# rpsE Small ribosomal subunit protein uS5, Cupriavidus metallidurans

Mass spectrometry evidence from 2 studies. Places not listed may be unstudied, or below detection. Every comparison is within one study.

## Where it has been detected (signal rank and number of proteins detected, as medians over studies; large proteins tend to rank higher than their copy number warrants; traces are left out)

cultured cells: no. 230 of 1900 (2 studies, 170 to 280)

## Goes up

copper ions (3 days) vs untreated, in Cupriavidus metallidurans CH34 cells in mineral water: 2.1× (n=3)
copper ions (4 days) vs untreated, in Cupriavidus metallidurans CH34 cells in mineral water: 2.4× (n=3)